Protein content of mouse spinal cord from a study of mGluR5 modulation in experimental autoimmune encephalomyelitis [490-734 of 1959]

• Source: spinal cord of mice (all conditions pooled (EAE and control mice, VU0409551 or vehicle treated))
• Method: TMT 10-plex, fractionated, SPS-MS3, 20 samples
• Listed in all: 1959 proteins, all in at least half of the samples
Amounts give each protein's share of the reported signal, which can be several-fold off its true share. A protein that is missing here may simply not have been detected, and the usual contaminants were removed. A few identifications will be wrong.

Paralemmin-1 (Palm): 0.03%; Electron transfer flavoprotein-ubiquinone oxidoreductase, mitochondrial (Etfdh): 0.03%; Transforming protein RhoA (Rhoa/Rhoc): 0.029%; Elongin-B (Elob): 0.029%; Protein disulfide-isomerase A4 (Pdia4): 0.029%; Ras-related protein Rab-5C (Rab5c): 0.029%; ATP-dependent RNA helicase DDX1 (Ddx1): 0.029%; Clathrin light chain B (Cltb): 0.029%; Leukotriene A-4 hydrolase (Lta4h): 0.029%; Glycerol-3-phosphate phosphatase (Pgp): 0.029%; Actin-related protein 2 (Actr2): 0.029%; Dihydropyrimidinase-related protein 4 (Dpysl4): 0.029%; Ermin (Ermn): 0.029%; 14-3-3 protein beta/alpha (Ywhab): 0.028%; Tricarboxylate transport protein, mitochondrial (Slc25a1): 0.028%; Cell division control protein 42 homolog (Cdc42): 0.028%; Galectin-1 (Lgals1): 0.028%; Coronin-1C (Coro1c): 0.028%; 6-phosphogluconate dehydrogenase, decarboxylating (Pgd): 0.028%.
Complexin-1 (Cplx1): 0.028%; Small ribosomal subunit protein eS17 (Rps17): 0.028%; 26S proteasome regulatory subunit 6A (Psmc3): 0.028%; S-formylglutathione hydrolase (Esd): 0.028%; Guanine nucleotide-binding protein subunit alpha-13 (Gna13): 0.028%; Gephyrin (Gphn): 0.028%; Peptidyl-prolyl cis-trans isomerase B (Ppib): 0.028%; Interleukin enhancer-binding factor 2 (Ilf2): 0.027%; Ras-related protein Rab-6A (Rab6a/Rab6b): 0.027%; Dual specificity protein phosphatase 3 (Dusp3): 0.027%; Catenin beta-1 (Ctnnb1): 0.027%; Farnesyl pyrophosphate synthase (Fdps): 0.027%; Nuclear transport factor 2 (Nutf2): 0.027%; D-beta-hydroxybutyrate dehydrogenase, mitochondrial (Bdh1): 0.027%; AP-2 complex subunit alpha-2 (Ap2a2): 0.027%; Small ribosomal subunit protein eS12 (Rps12): 0.027%; Vesicular inhibitory amino acid transporter (Slc32a1): 0.027%; Secretogranin-2 (Scg2): 0.026%; Methylmalonate-semialdehyde/malonate-semialdehyde dehydrogenase [acylating], mitochondrial (Aldh6a1): 0.026%.
Acetyl-CoA acetyltransferase, cytosolic (Acat2): 0.026%; Small ribosomal subunit protein uS17 (Rps11): 0.026%; Serine/threonine-protein kinase PAK 2 (Pak2): 0.026%; Bifunctional purine biosynthesis protein ATIC (Atic): 0.026%; RNA-splicing ligase RtcB homolog (Rtcb): 0.026%; Synaptosomal-associated protein 25 (Snap25): 0.026%; 3'(2'),5'-bisphosphate nucleotidase 1 (Bpnt1): 0.026%; COP9 signalosome complex subunit 2 (Cops2): 0.026%; Limbic system-associated membrane protein (Lsamp): 0.026%; Unconventional myosin-VI (Myo6): 0.026%; Large ribosomal subunit protein uL3 (Rpl3): 0.026%; Caskin-1 (Caskin1): 0.026%; Inosine triphosphate pyrophosphatase (Itpa): 0.026%; Beta-adducin (Add2): 0.026%; Adaptin ear-binding coat-associated protein 1 (Necap1): 0.025%; Superoxide dismutase [Cu-Zn] (Sod1): 0.025%; Calcium-binding protein 39 (Cab39): 0.025%; Calcium/calmodulin-dependent protein kinase type II subunit alpha (Camk2a): 0.025%; Creatine kinase M-type (Ckm): 0.025%.
Actin-related protein 2/3 complex subunit 4 (Arpc4): 0.025%; Arginase-1 (Arg1): 0.025%; Hsp90 co-chaperone Cdc37 (Cdc37): 0.025%; Glycine--tRNA ligase (Gars1): 0.025%; Contactin-associated protein 1 (Cntnap1): 0.025%; Transmembrane emp24 domain-containing protein 10 (Tmed10): 0.025%; Isocitrate dehydrogenase [NADP], mitochondrial (Idh2): 0.025%; Serine/threonine-protein phosphatase 2A 56 kDa regulatory subunit gamma isoform (Ppp2r5c): 0.025%; Peroxisomal multifunctional enzyme type 2 (Hsd17b4): 0.024%; Adenylyl cyclase-associated protein 1 (Cap1): 0.024%; Aspartate--tRNA ligase, cytoplasmic (Dars1): 0.024%; Ubiquitin carboxyl-terminal hydrolase 5 (Usp5): 0.024%; Ferrochelatase, mitochondrial (Fech): 0.024%; Enoyl-CoA delta isomerase 1, mitochondrial (Eci1): 0.024%; Leukocyte elastase inhibitor B (Serpinb1b): 0.024%; Alpha-adducin (Add1): 0.024%; Protein kinase C and casein kinase substrate in neurons protein 2 (Pacsin2): 0.024%; F-actin-capping protein subunit alpha-2 (Capza2): 0.024%; Flotillin-2 (Flot2): 0.024%.
NFU1 iron-sulfur cluster scaffold homolog, mitochondrial (Nfu1): 0.024%; EF-hand domain-containing protein D2 (Efhd2): 0.024%; Profilin-2 (Pfn2): 0.024%; Brain acid soluble protein 1 (Basp1): 0.024%; NADP-dependent malic enzyme (Me1): 0.024%; Acyl-coenzyme A thioesterase 11 (Acot11): 0.024%; Cytochrome c oxidase subunit 7C, mitochondrial (Cox7c): 0.024%; Kinesin-like protein KIF2A (Kif2a): 0.024%; Cytoplasmic dynein 1 light intermediate chain 1 (Dync1li1): 0.024%; Serine/threonine-protein phosphatase 2A activator (Ptpa): 0.024%; Serine/threonine-protein kinase 24 (Stk24/Stk26): 0.024%; Gap junction alpha-1 protein (Gja1): 0.023%; Protein RUFY3 (Rufy3): 0.023%; Leucine-rich PPR motif-containing protein, mitochondrial (Lrpprc): 0.023%; Large ribosomal subunit protein uL14 (Rpl23): 0.023%; Sepiapterin reductase (Spr): 0.023%; Matrin-3 (Matr3): 0.023%; NADH dehydrogenase [ubiquinone] 1 alpha subcomplex subunit 7 (Ndufa7): 0.023%; Alpha-ketoglutarate dehydrogenase component 4 (Kgd4): 0.023%.
3-hydroxyisobutyryl-CoA hydrolase, mitochondrial (Hibch): 0.023%; Protein transport protein Sec31A (Sec31a): 0.023%; Small ribosomal subunit protein uS4 (Rps9): 0.023%; Myotubularin-related protein 5 (Sbf1): 0.023%; Small ribosomal subunit protein eS7 (Rps7): 0.023%; ATP synthase F(0) complex subunit k, mitochondrial (Atp5mk): 0.023%; Contactin-associated protein-like 2 (Cntnap2): 0.023%; Small ribosomal subunit protein eS25 (Rps25): 0.023%; 26S proteasome non-ATPase regulatory subunit 3 (Psmd3): 0.023%; Plasma membrane calcium-transporting ATPase 1 (Atp2b1): 0.023%; Phosphatidylinositol-3-phosphatase SAC1 (Sacm1l): 0.023%; Large ribosomal subunit protein eL24 (Rpl24): 0.023%; 3-hydroxyacyl-CoA dehydrogenase type-2 (Hsd17b10): 0.022%; Probable ATP-dependent RNA helicase DDX5 (Ddx5): 0.022%; Glutathione synthetase (Gss): 0.022%; Glia maturation factor beta (Gmfb): 0.022%; Acylglycerol kinase, mitochondrial (Agk): 0.022%; Mitochondrial adenyl nucleotide antiporter SLC25A25 (Slc25a25): 0.022%; Fatty acid-binding protein, heart (Fabp3): 0.022%.
Endonuclease domain-containing 1 protein (Endod1): 0.022%; Eukaryotic translation initiation factor 3 subunit A (Eif3a): 0.022%; Vesicle-associated membrane protein 1 (Vamp1): 0.022%; Thioredoxin domain-containing protein 17 (Txndc17): 0.022%; Mitochondrial proton/calcium exchanger protein (Letm1): 0.022%; Plastin-2 (Lcp1): 0.022%; NADH dehydrogenase [ubiquinone] 1 alpha subcomplex subunit 5 (Ndufa5): 0.022%; Flotillin-1 (Flot1): 0.022%; 26S proteasome regulatory subunit 10B (Psmc6): 0.022%; Lon protease homolog, mitochondrial (Lonp1): 0.022%; Glycogenin-1 (Gyg1): 0.022%; Serine hydrolase BPHL (Bphl): 0.022%; Ubiquitin-conjugating enzyme E2 variant 2 (Ube2v2/Ube2v1): 0.021%; UMP-CMP kinase (Cmpk1): 0.021%; Casein kinase II subunit alpha (Csnk2a1): 0.021%; 26S proteasome regulatory subunit 7 (Psmc2): 0.021%; Histidine--tRNA ligase, cytoplasmic (Hars1): 0.021%; Acidic leucine-rich nuclear phosphoprotein 32 family member A (Anp32a): 0.021%; 26S proteasome non-ATPase regulatory subunit 11 (Psmd11): 0.021%.
NADH dehydrogenase [ubiquinone] 1 alpha subcomplex subunit 12 (Ndufa12): 0.021%; Nck-associated protein 1 (Nckap1): 0.021%; Inactive phospholipase C-like protein 1 (Plcl1): 0.021%; Very long-chain specific acyl-CoA dehydrogenase, mitochondrial (Acadvl): 0.021%; Leucine-rich glioma-inactivated protein 1 (Lgi1): 0.021%; Tyrosine--tRNA ligase, cytoplasmic (Yars1): 0.021%; Cytoplasmic FMR1-interacting protein 1 (Cyfip1): 0.021%; Vinculin (Vcl): 0.021%; Adenylosuccinate synthetase isozyme 2 (Adss2): 0.021%; Hepatic and glial cell adhesion molecule (Hepacam): 0.021%; Protein tweety homolog 1 (Ttyh1): 0.021%; Destrin (Dstn): 0.021%; Collagen alpha-2(I) chain (Col1a2): 0.021%; Choline transporter-like protein 1 (Slc44a1): 0.021%; Ras-related protein Rab-18 (Rab18): 0.021%; NADH dehydrogenase [ubiquinone] 1 beta subcomplex subunit 10 (Ndufb10): 0.021%; TOM1-like protein 2 (Tom1l2): 0.02%; Ribose-phosphate pyrophosphokinase 1 (Prps1): 0.02%; Large ribosomal subunit protein eL28 (Rpl28): 0.02%.
Glucose 1,6-bisphosphate synthase (Pgm2l1): 0.02%; Ubiquitin-conjugating enzyme E2 L3 (Ube2l3): 0.02%; Calpain-2 catalytic subunit (Capn2): 0.02%; Isovaleryl-CoA dehydrogenase, mitochondrial (Ivd): 0.02%; Protein FAM177A1 (Fam177a1): 0.02%; Cytosolic non-specific dipeptidase (Cndp2): 0.02%; 2,4-dienoyl-CoA reductase [(3E)-enoyl-CoA-producing], mitochondrial (Decr1): 0.02%; Vacuolar protein sorting-associated protein 35 (Vps35): 0.02%; M-phase phosphoprotein 8 (Mphosph8): 0.02%; Chloride intracellular channel protein 4 (Clic4): 0.02%; Small ribosomal subunit protein uS12 (Rps23): 0.02%; ATP synthase F(1) complex subunit epsilon, mitochondrial (Atp5f1e): 0.02%; Actin, alpha skeletal muscle (Acta1/Actc1/Acta2/…): 0.02%; Septin-11 (Septin11): 0.019%; 26S proteasome regulatory subunit 8 (Psmc5): 0.019%; Haloacid dehalogenase-like hydrolase domain-containing protein 2 (Hdhd2): 0.019%; Tropomodulin-2 (Tmod2): 0.019%; Thiosulfate sulfurtransferase (Tst): 0.019%; Arginine--tRNA ligase, cytoplasmic (Rars1): 0.019%.
NADH dehydrogenase [ubiquinone] iron-sulfur protein 6, mitochondrial (Ndufs6): 0.019%; Phytanoyl-CoA hydroxylase-interacting protein (Phyhip): 0.019%; Large ribosomal subunit protein uL16 (Rpl10/Rpl10l): 0.019%; Immunoglobulin superfamily member 8 (Igsf8): 0.019%; Protein NipSnap homolog 2 (Nipsnap2): 0.019%; Tumor protein D52 (Tpd52): 0.019%; Actin-related protein 3 (Actr3): 0.019%; Large ribosomal subunit protein eL34 (Rpl34): 0.019%; CD44 antigen (Cd44): 0.019%; Cell adhesion molecule 3 (Cadm3): 0.019%; Coronin-1B (Coro1b): 0.019%; Translationally-controlled tumor protein (Tpt1): 0.019%; Voltage-dependent calcium channel subunit alpha-2/delta-1 (Cacna2d1): 0.018%; Endoplasmic reticulum resident protein 44 (Erp44): 0.018%; NADH dehydrogenase [ubiquinone] 1 beta subcomplex subunit 4 (Ndufb4): 0.018%; Glycerol kinase (Gk): 0.018%; NADH dehydrogenase [ubiquinone] iron-sulfur protein 7, mitochondrial (Ndufs7): 0.018%; Astrocytic phosphoprotein PEA-15 (Pea15): 0.018%; WD repeat-containing protein 7 (Wdr7): 0.018%.
Heterogeneous nuclear ribonucleoprotein H (Hnrnph1): 0.018%; ATP-dependent RNA helicase A (Dhx9): 0.018%; ATP synthase F(1) complex subunit delta, mitochondrial (Atp5f1d): 0.018%; Annexin A2 (Anxa2): 0.018%; Cytoplasmic aconitate hydratase (Aco1): 0.018%; Putative adenosylhomocysteinase 3 (Ahcyl2): 0.018%; ATPase GET3 (Get3): 0.018%; Lamin-B1 (Lmnb1): 0.018%; Tripeptidyl-peptidase 2 (Tpp2): 0.018%; Peptidyl-prolyl cis-trans isomerase FKBP2 (Fkbp2): 0.018%; ADP-ribosylation factor-like protein 3 (Arl3): 0.018%; Activator of 90 kDa heat shock protein ATPase homolog 1 (Ahsa1): 0.018%; Serine/threonine-protein phosphatase 2A 56 kDa regulatory subunit epsilon isoform (Ppp2r5e): 0.018%; Phospholipid-transporting ATPase IA (Atp8a1): 0.018%; Prostaglandin E synthase 3 (Ptges3): 0.018%; Microtubule-associated protein RP/EB family member 2 (Mapre2): 0.018%; Calcium/calmodulin-dependent protein kinase type II subunit beta (Camk2b): 0.018%; 26S proteasome regulatory subunit 4 (Psmc1): 0.018%; Hyaluronan and proteoglycan link protein 2 (Hapln2): 0.018%.
Nuclear migration protein nudC (Nudc): 0.018%; Guanine nucleotide-binding protein G(s) subunit alpha isoforms short (Gnas): 0.018%; Very-long-chain (3R)-3-hydroxyacyl-CoA dehydratase 3 (Hacd3): 0.017%; Adenosine 5'-monophosphoramidase HINT2 (Hint2): 0.017%; Abl interactor 1 (Abi1): 0.017%; Neuronal growth regulator 1 (Negr1): 0.017%; Heterogeneous nuclear ribonucleoprotein D0 (Hnrnpd): 0.017%; Small ribosomal subunit protein eS8 (Rps8): 0.017%; Small glutamine-rich tetratricopeptide repeat-containing protein alpha (Sgta): 0.017%; C-terminal-binding protein 1 (Ctbp1): 0.017%; AP-1 complex subunit beta-1 (Ap1b1): 0.017%; AP-3 complex subunit delta-1 (Ap3d1): 0.017%; 2-iminobutanoate/2-iminopropanoate deaminase (Rida): 0.017%; Large ribosomal subunit protein eL18 (Rpl18): 0.017%; Cytochrome b-c1 complex subunit 6, mitochondrial (Uqcrh): 0.017%; Synaptosomal-associated protein 47 (Snap47): 0.017%; Cell cycle exit and neuronal differentiation protein 1 (Cend1): 0.017%; Syntaphilin (Snph): 0.017%; Band 4.1-like protein 1 (Epb41l1): 0.017%.
Platelet-activating factor acetylhydrolase IB subunit beta (Pafah1b1): 0.017%; AP-3 complex subunit beta-2 (Ap3b2): 0.017%; Hyaluronan and proteoglycan link protein 1 (Hapln1): 0.017%; Epimerase family protein SDR39U1 (Sdr39u1): 0.017%; NADH dehydrogenase [ubiquinone] flavoprotein 2, mitochondrial (Ndufv2): 0.017%; Glycerol-3-phosphate dehydrogenase 1-like protein (Gpd1l): 0.017%; Copine-6 (Cpne6): 0.017%; Bifunctional phosphoribosylaminoimidazole carboxylase/phosphoribosylaminoimidazole succinocarboxamide synthetase (Paics): 0.016%; Vesicle-associated membrane protein 2 (Vamp2/Vamp3): 0.016%; Cullin-3 (Cul3): 0.016%; NADH dehydrogenase [ubiquinone] 1 beta subcomplex subunit 8, mitochondrial (Ndufb8): 0.016%; Small ribosomal subunit protein uS13 (Rps18): 0.016%; Ras-related protein Rab-14 (Rab14): 0.016%; Dolichyl-diphosphooligosaccharide--protein glycosyltransferase subunit 1 (Rpn1): 0.016%; Guanine nucleotide-binding protein G(i) subunit alpha-2 (Gnai2): 0.016%; Potassium voltage-gated channel subfamily A member 1 (Kcna1): 0.016%; Protein phosphatase methylesterase 1 (Ppme1): 0.016%.